VC_0672 – Phosphoenolpyruvate--protein phosphotransferase, Vibrio cholerae

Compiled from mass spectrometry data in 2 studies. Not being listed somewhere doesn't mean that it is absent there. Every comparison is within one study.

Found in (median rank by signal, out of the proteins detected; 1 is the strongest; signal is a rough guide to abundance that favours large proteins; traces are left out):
- cultured cells  rank 1100 of 2200 (1 study)

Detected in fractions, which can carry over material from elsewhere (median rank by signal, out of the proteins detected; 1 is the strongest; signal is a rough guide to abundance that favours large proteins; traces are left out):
- cultured cells, membranes  rank 410 of 1700 (1 study)

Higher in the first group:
- Vibrio cholerae cells; rpoN knockout vs wild type: 1.3x (n=4)